**Alpha-1,3-mannosyl-glycoprotein 2-beta-N-acetylglucosaminyltransferase (Mgat1) in Rattus norvegicus [Q09325]**

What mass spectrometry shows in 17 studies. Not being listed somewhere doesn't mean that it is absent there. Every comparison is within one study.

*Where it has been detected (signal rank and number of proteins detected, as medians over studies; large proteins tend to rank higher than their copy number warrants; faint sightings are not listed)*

* biotube graft — rank 840 of 1600 (1 study)
* bone marrow mesenchymal stromal cells — rank 2000 of 7300 (1 study)
* liver — rank 2000 of 4200 (4 studies, 1100 to 2900)
* cultured neuronal cells — rank 2700 of 6300 (1 study)
* R28 cells — rank 2200 of 4200 (1 study)
* cardiomyocytes — rank 2600 of 5500 (1 study)
* cardiac fibroblasts — rank 1800 of 2800 (1 study)
* INS-1 832/13 cells — rank 2300 of 3200 (1 study)
* glomerulus — rank 3200 of 6200 (1 study)
* kidney tubules — rank 3200 of 5900 (1 study)
* submandibular gland — rank 3000 of 4700 (1 study)
* INS-1E cells — rank 5200 of 10000 (1 study)
* NR8383 cells — rank 4100 of 6000 (1 study)

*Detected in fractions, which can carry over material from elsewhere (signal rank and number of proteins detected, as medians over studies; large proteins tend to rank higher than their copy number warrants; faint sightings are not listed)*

* L6 myoblasts, membranes — rank 540 of 6200 (1 study)

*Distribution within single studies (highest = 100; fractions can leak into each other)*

* tumor cell spheroids 100, microvascular fragment spheroids 57, angiotumoroids 35
* fractions of INS-1E cells: membranes 100, nucleus 61, whole 38

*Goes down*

* angiotumoroids of primary rat breast tumor cells co-cultured with adipose-derived microvascular fragments in low-attachment culture vs spheroids of primary rat breast tumor cells grown in low-attachment culture | angiotumoroid (tumor cells plus microvascular fragments) vs tumor cell spheroid | 2.7× (n=4)
* angiotumoroids of primary rat breast tumor cells co-cultured with adipose-derived microvascular fragments in low-attachment culture vs spheroids of rat adipose-derived microvascular fragments grown in low-attachment culture | angiotumoroid (tumor cells plus microvascular fragments) vs microvascular fragment spheroid | 1.6× (n=4)
* membrane-enriched fraction of rat L6 myoblast cell line differentiated into myotubes | 3 days of differentiation vs undifferentiated myoblasts | 1.9× (n=3)
* membrane-enriched fraction of rat L6 myoblast cell line differentiated into myotubes | 7-day myotubes vs undifferentiated myoblasts | 3× (n=3)
* rat alveolar macrophage NR8383 cells | iE-DAP (24 h) vs untreated | 1.8× (n=4)

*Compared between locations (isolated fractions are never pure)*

* Rattus norvegicus INS-1E cells | membrane fraction vs total lysate | 2.1× higher (n=3)
* Rattus norvegicus INS-1E cells | nucleus vs total lysate | 1.5× higher (n=3)